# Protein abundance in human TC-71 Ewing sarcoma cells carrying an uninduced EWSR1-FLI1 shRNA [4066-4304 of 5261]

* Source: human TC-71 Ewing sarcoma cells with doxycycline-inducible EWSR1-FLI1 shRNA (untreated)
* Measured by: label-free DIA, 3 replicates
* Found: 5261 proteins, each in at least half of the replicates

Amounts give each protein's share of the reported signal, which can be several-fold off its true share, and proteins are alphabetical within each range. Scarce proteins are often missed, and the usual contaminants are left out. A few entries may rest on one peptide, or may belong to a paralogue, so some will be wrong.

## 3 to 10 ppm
* ABAT 4-aminobutyrate aminotransferase, mitochondrial [P80404]
* ABHD12 Lysophosphatidylserine lipase ABHD12 [Q8N2K0]
* ABRACL Costars family protein ABRACL [Q9P1F3]
* ACOT1 Acyl-coenzyme A thioesterase 1 [Q86TX2]
* ACTL6B Actin-like protein 6B [O94805]
* ADA Adenosine deaminase [P00813]
* ADAM9 Disintegrin and metalloproteinase domain-containing protein 9 [Q13443]
* AGAP3 Arf-GAP with GTPase, ANK repeat and PH domain-containing protein 3 [Q96P47]
* ALG11 GDP-Man:Man(3)GlcNAc(2)-PP-Dol alpha-1,2-mannosyltransferase [Q2TAA5]
* ANKMY2 Ankyrin repeat and MYND domain-containing protein 2 [Q8IV38]
* AP3S1 AP-3 complex subunit sigma-1 [Q92572]
* APTX Aprataxin [Q7Z2E3]
* ARID3A AT-rich interactive domain-containing protein 3A [Q99856]
* ARL2BP ADP-ribosylation factor-like protein 2-binding protein [Q9Y2Y0]
* ARPIN Arpin [Q7Z6K5]
* ASCC1 Activating signal cointegrator 1 complex subunit 1 [Q8N9N2]
* ATP5PF ATP synthase peripheral stalk subunit F6, mitochondrial [P18859]
* AVL9 Late secretory pathway protein AVL9 homolog [Q8NBF6]
* BCL7C B-cell CLL/lymphoma 7 protein family member C [Q8WUZ0]
* BMI1 Polycomb complex protein BMI-1 [P35226]
* BPGM Bisphosphoglycerate mutase [P07738]
* BRD8 Bromodomain-containing protein 8 [Q9H0E9]
* BUB1B Mitotic checkpoint serine/threonine-protein kinase BUB1 beta [O60566]
* C19orf53 Leydig cell tumor 10 kDa protein homolog [Q9UNZ5]
* CALCRL Calcitonin gene-related peptide type 1 receptor [Q16602]
* CASP6 Caspase-6 [P55212]
* CAST Calpastatin [P20810]
* CBLL1 E3 ubiquitin-protein ligase Hakai [Q75N03]
* CCDC90B Coiled-coil domain-containing protein 90B, mitochondrial [Q9GZT6]
* CCNT2 Cyclin-T2 [O60583]
* CD101 Immunoglobulin superfamily member 2 [Q93033]
* CDC42EP4 Cdc42 effector protein 4 [Q9H3Q1]
* CDCA8 Borealin [Q53HL2]
* CDIPT CDP-diacylglycerol--inositol 3-phosphatidyltransferase [O14735]
* CDK13 Cyclin-dependent kinase 13 [Q14004]
* CEACAM5 Cell adhesion molecule CEACAM5 [P06731]
* CENPV Centromere protein V [Q7Z7K6]
* CHEK2 Serine/threonine-protein kinase Chk2 [O96017]
* CHRAC1 Chromatin accessibility complex protein 1 [Q9NRG0]
* CIAO2A Cytosolic iron-sulfur assembly component 2A [Q9H5X1]
* CLGN Calmegin [O14967]
* CLN6 Ceroid-lipofuscinosis neuronal protein 6 [Q9NWW5]
* CLTB Clathrin light chain B [P09497]
* CNTRL Centriolin [Q7Z7A1]
* COX6B1 Cytochrome c oxidase subunit 6B1 [P14854]
* CREB1 Cyclic AMP-responsive element-binding protein 1 [P16220]
* CRLF3 Cytokine receptor-like factor 3 [Q8IUI8]
* CTSC Dipeptidyl peptidase 1 [P53634]
* CUTC Copper homeostasis protein cutC homolog [Q9NTM9]
* CWF19L2 CWF19-like protein 2 [Q2TBE0]
* CYB5R1 NADH-cytochrome b5 reductase 1 [Q9UHQ9]
* CYFIP2 Cytoplasmic FMR1-interacting protein 2 [Q96F07]
* DNAJC21 DnaJ homolog subfamily C member 21 [Q5F1R6]
* DYNLRB1 Dynein light chain roadblock-type 1 [Q9NP97]
* EIF1AD Probable RNA-binding protein EIF1AD [Q8N9N8]
* EPDR1 Mammalian ependymin-related protein 1 [Q9UM22]
* ERC1 ELKS/Rab6-interacting/CAST family member 1 [Q8IUD2]
* ERCC5 DNA excision repair protein ERCC-5 [P28715]
* EXOC8 Exocyst complex component 8 [Q8IYI6]
* FADD FAS-associated death domain protein [Q13158]
* FAM107B Protein FAM107B [Q9H098]
* FBXO7 F-box only protein 7 [Q9Y3I1]
* FIG4 Polyphosphoinositide phosphatase [Q92562]
* FKBP7 Peptidyl-prolyl cis-trans isomerase FKBP7 [Q9Y680]
* FMNL3 Formin-like protein 3 [Q8IVF7]
* FRAS1 Extracellular matrix organizing protein FRAS1 [Q86XX4]
* FRMPD3 FERM and PDZ domain-containing protein 3 [Q5JV73]
* FYB1 FYN-binding protein 1 [O15117]
* GLRX5 Glutaredoxin-related protein 5, mitochondrial [Q86SX6]
* GOLGA5 Golgin subfamily A member 5 [Q8TBA6]
* GON4L GON-4-like protein [Q3T8J9]
* GPAT4 Glycerol-3-phosphate acyltransferase 4 [Q86UL3]
* GPC4 Glypican-4 [O75487]
* GPC6 Glypican-6 [Q9Y625]
* GPN1 GPN-loop GTPase 1 [Q9HCN4]
* GSTA2 Glutathione S-transferase A2 [P09210]
* GSTA3 Glutathione S-transferase A3 [Q16772]
* H6PD GDH/6PGL endoplasmic bifunctional protein [O95479]
* HAX1 HCLS1-associated protein X-1 [O00165]
* HIF1AN Hypoxia-inducible factor 1-alpha inhibitor [Q9NWT6]
* HIRIP3 HIRA-interacting protein 3 [Q9BW71]
* HKDC1 Hexokinase HKDC1 [Q2TB90]
* HMG20A High mobility group protein 20A [Q9NP66]
* HMGN4 High mobility group nucleosome-binding domain-containing protein 4 [O00479]
* HS1BP3 HCLS1-binding protein 3 [Q53T59]
* HSD17B7 3-keto-steroid reductase/17-beta-hydroxysteroid dehydrogenase 7 [P56937]
* HSD17B8 (3R)-3-hydroxyacyl-CoA dehydrogenase [Q92506]
* IFIT2 Interferon-induced protein with tetratricopeptide repeats 2 [P09913]
* INTS9 Integrator complex subunit 9 [Q9NV88]
* IREB2 Iron-responsive element-binding protein 2 [P48200]
* JPH1 Junctophilin-1 [Q9HDC5]
* JPT2 Jupiter microtubule associated homolog 2 [Q9H910]
* KAT2B Histone acetyltransferase KAT2B [Q92831]
* KBTBD11 Kelch repeat and BTB domain-containing protein 11 [O94819]
* KDM4B Lysine-specific demethylase 4B [O94953]
* KIF20B Kinesin-like protein KIF20B [Q96Q89]
* KIF3A Kinesin-like protein KIF3A [Q9Y496]
* KMT2D Histone-lysine N-methyltransferase 2D [O14686]
* KRTCAP2 Dolichyl-diphosphooligosaccharide--protein glycosyltransferase subunit KCP2 [Q8N6L1]
* LAMTOR3 Ragulator complex protein LAMTOR3 [Q9UHA4]
* LGALS1 Galectin-1 [P09382]
* LIN7C Protein lin-7 homolog C [Q9NUP9]
* LIPA Lysosomal acid lipase/cholesteryl ester hydrolase [P38571]
* LMTK2 Serine/threonine-protein kinase LMTK2 [Q8IWU2]
* LSM7 U6 snRNA-associated Sm-like protein LSm7 [Q9UK45]
* LYSMD2 LysM and putative peptidoglycan-binding domain-containing protein 2 [Q8IV50]
* MADD MAP kinase-activating death domain protein [Q8WXG6]
* MANBA Beta-mannosidase [O00462]
* MAP2K4 Dual specificity mitogen-activated protein kinase kinase 4 [P45985]
* MAPK6 Mitogen-activated protein kinase 6 [Q16659]
* MEAK7 MTOR-associated protein MEAK7 [Q6P9B6]
* MED12 Mediator of RNA polymerase II transcription subunit 12 [Q93074]
* MED4 Mediator of RNA polymerase II transcription subunit 4 [Q9NPJ6]
* MIB2 E3 ubiquitin-protein ligase MIB2 [Q96AX9]
* MICAL1 [F-actin]-monooxygenase MICAL1 [Q8TDZ2]
* MKLN1 Muskelin [Q9UL63]
* MPHOSPH8 M-phase phosphoprotein 8 [Q99549]
* MRPL32 Large ribosomal subunit protein bL32m [Q9BYC8]
* MRPL53 Large ribosomal subunit protein mL53 [Q96EL3]
* MRPL54 Large ribosomal subunit protein mL54 [Q6P161]
* MTA3 Metastasis-associated protein MTA3 [Q9BTC8]
* MTMR2 Phosphatidylinositol-3,5-bisphosphate 3-phosphatase MTMR2 [Q13614]
* MVB12A Multivesicular body subunit 12A [Q96EY5]
* MYCBP c-Myc-binding protein [Q99417]
* MYO5B Unconventional myosin-Vb [Q9ULV0]
* NABP2 SOSS complex subunit B1 [Q9BQ15]
* NACA4P Putative nascent polypeptide-associated complex subunit alpha-like protein [Q9BZK3]
* NAIP Baculoviral IAP repeat-containing protein 1 [Q13075]
* NCAM1 Neural cell adhesion molecule 1 [P13591]
* NCAPH2 Condensin-2 complex subunit H2 [Q6IBW4]
* NCOA3 Nuclear receptor coactivator 3 [Q9Y6Q9]
* NCS1 Neuronal calcium sensor 1 [P62166]
* NDUFB1 NADH dehydrogenase [ubiquinone] 1 beta subcomplex subunit 1 [O75438]
* NDUFC2 NADH dehydrogenase [ubiquinone] 1 subunit C2 [O95298]
* NHERF1 Na(+)/H(+) exchange regulatory cofactor NHE-RF1 [O14745]
* NOL12 Nucleolar protein 12 [Q9UGY1]
* NPEPL1 Probable aminopeptidase NPEPL1 [Q8NDH3]
* NPTN Neuroplastin [Q9Y639]
* NUFIP1 FMR1-interacting protein NUFIP1 [Q9UHK0]
* ODF2 Outer dense fiber protein 2 [Q5BJF6]
* P3H2 Prolyl 3-hydroxylase 2 [Q8IVL5]
* P4HTM Transmembrane prolyl 4-hydroxylase [Q9NXG6]
* PACS1 Phosphofurin acidic cluster sorting protein 1 [Q6VY07]
* PARVB Beta-parvin [Q9HBI1]
* PDCD2 Programmed cell death protein 2 [Q16342]
* PDE6D Retinal rod rhodopsin-sensitive cGMP 3',5'-cyclic phosphodiesterase subunit delta [O43924]
* PHLDB1 Pleckstrin homology-like domain family B member 1 [Q86UU1]
* PLBD2 Putative phospholipase B-like 2 [Q8NHP8]
* PLXNA2 Plexin-A2 [O75051]
* PML Protein PML [P29590]
* POGLUT1 Protein O-glucosyltransferase 1 [Q8NBL1]
* PPM1A Protein phosphatase 1A [P35813]
* PRAMEF12 PRAME family member 12 [O95522]
* PRKACG cAMP-dependent protein kinase catalytic subunit gamma [P22612]
* PRKCD Protein kinase C delta type [Q05655]
* PSMD9 26S proteasome non-ATPase regulatory subunit 9 [O00233]
* PSMG3 Proteasome assembly chaperone 3 [Q9BT73]
* PTDSS1 Phosphatidylserine synthase 1 [P48651]
* PXN Paxillin [P49023]
* R3HDM1 R3H domain-containing protein 1 [Q15032]
* RAB12 Ras-related protein Rab-12 [Q6IQ22]
* RAB44 Ras-related protein Rab-44 [Q7Z6P3]
* RAB6B Ras-related protein Rab-6B [Q9NRW1]
* RAB8B Ras-related protein Rab-8B [Q92930]
* RABAC1 Prenylated Rab acceptor protein 1 [Q9UI14]
* RALB Ras-related protein Ral-B [P11234]
* RANBP10 Ran-binding protein 10 [Q6VN20]
* RANBP6 Ran-binding protein 6 [O60518]
* RASA1 Ras GTPase-activating protein 1 [P20936]
* RBBP9 Serine hydrolase RBBP9 [O75884]
* RBMX2 RNA-binding motif protein, X-linked 2 [Q9Y388]
* RDH13 Retinol dehydrogenase 13 [Q8NBN7]
* RDH14 Retinol dehydrogenase 14 [Q9HBH5]
* RETSAT All-trans-retinol 13,14-reductase [Q6NUM9]
* RHOT1 Mitochondrial Rho GTPase 1 [Q8IXI2]
* RIMOC1 RAB7A-interacting MON1-CCZ1 complex subunit 1 [A6NDU8]
* RNASET2 Ribonuclease T2 [O00584]
* ROR2 Tyrosine-protein kinase transmembrane receptor ROR2 [Q01974]
* RPP40 Ribonuclease P protein subunit p40 [O75818]
* RPS21 Small ribosomal subunit protein eS21 [P63220]
* RPS6KA1 Ribosomal protein S6 kinase alpha-1 [Q15418]
* RRP36 Ribosomal RNA processing protein 36 homolog [Q96EU6]
* RWDD1 RWD domain-containing protein 1 [Q9H446]
* SAMD11 Sterile alpha motif domain-containing protein 11 [Q96NU1]
* SAMD4B Protein Smaug homolog 2 [Q5PRF9]
* SEPTIN8 Septin-8 [Q92599]
* SLC12A9 Solute carrier family 12 member 9 [Q9BXP2]
* SLC30A7 Zinc transporter 7 [Q8NEW0]
* SLC35B1 Solute carrier family 35 member B1 [P78383]
* SMYD3 Histone-lysine N-methyltransferase SMYD3 [Q9H7B4]
* SNF8 Vacuolar-sorting protein SNF8 [Q96H20]
* SNRPG Small nuclear ribonucleoprotein G [P62308]
* SPAST Spastin [Q9UBP0]
* SPIN1 Spindlin-1 [Q9Y657]
* SPNS1 Protein spinster homolog 1 [Q9H2V7]
* SPTY2D1 Protein SPT2 homolog [Q68D10]
* STARD3NL STARD3 N-terminal-like protein [O95772]
* STEAP1 STEAP1 protein [Q9UHE8]
* STMN2 Stathmin-2 [Q93045]
* SULT1A1 Sulfotransferase 1A1 [P50225]
* SULT2B1 Sulfotransferase 2B1 [O00204]
* SUMO2 Small ubiquitin-related modifier 2 [P61956]
* SYF2 Pre-mRNA-splicing factor SYF2 [O95926]
* TACC3 Transforming acidic coiled-coil-containing protein 3 [Q9Y6A5]
* TBC1D24 TBC1 domain family member 24 [Q9ULP9]
* TEKT5 Tektin-5 [Q96M29]
* THADA tRNA (32-2'-O)-methyltransferase regulator THADA [Q6YHU6]
* THG1L Probable tRNA(His) guanylyltransferase [Q9NWX6]
* TMED3 Transmembrane emp24 domain-containing protein 3 [Q9Y3Q3]
* TMEM11 Transmembrane protein 11, mitochondrial [P17152]
* TMEM245 Transmembrane protein 245 [Q9H330]
* TMEM263 Transmembrane protein 263 [Q8WUH6]
* TMEM41B Transmembrane protein 41B [Q5BJD5]
* TOLLIP Toll-interacting protein [Q9H0E2]
* TOPAZ1 Protein TOPAZ1 [Q8N9V7]
* TOR1A Torsin-1A [O14656]
* TPRKB EKC/KEOPS complex subunit TPRKB [Q9Y3C4]
* TRAM1 Translocating chain-associated membrane protein 1 [Q15629]
* TRIM23 E3 ubiquitin-protein ligase TRIM23 [P36406]
* TSEN34 tRNA-splicing endonuclease subunit Sen34 [Q9BSV6]
* TSPAN3 Tetraspanin-3 [O60637]
* TTC38 Tetratricopeptide repeat protein 38 [Q5R3I4]
* TUBB2B Tubulin beta-2B chain [Q9BVA1]
* TUSC3 Dolichyl-diphosphooligosaccharide--protein glycosyltransferase subunit TUSC3 [Q13454]
* TYSND1 Peroxisomal leader peptide-processing protease [Q2T9J0]
* UBE2Q1 Ubiquitin-conjugating enzyme E2 Q1 [Q7Z7E8]
* UQCC1 Ubiquinol-cytochrome c reductase complex assembly factor 1 [Q9NVA1]
* UXT Protein UXT [Q9UBK9]
* VAMP2 Vesicle-associated membrane protein 2 [P63027]
* VCPIP1 Deubiquitinating protein VCPIP1 [Q96JH7]
* VKORC1 Vitamin K epoxide reductase complex subunit 1 [Q9BQB6]
* VPS41 Vacuolar protein sorting-associated protein 41 homolog [P49754]
* VPS50 Syndetin [Q96JG6]
* WBP4 WW domain-binding protein 4 [O75554]
* WDR41 WD repeat-containing protein 41 [Q9HAD4]
* YPEL5 Protein yippee-like 5 [P62699]
* ZMYND11 Zinc finger MYND domain-containing protein 11 [Q15326]
* ZNF579 Zinc finger protein 579 [Q8NAF0]
* ZNF609 Zinc finger protein 609 [O15014]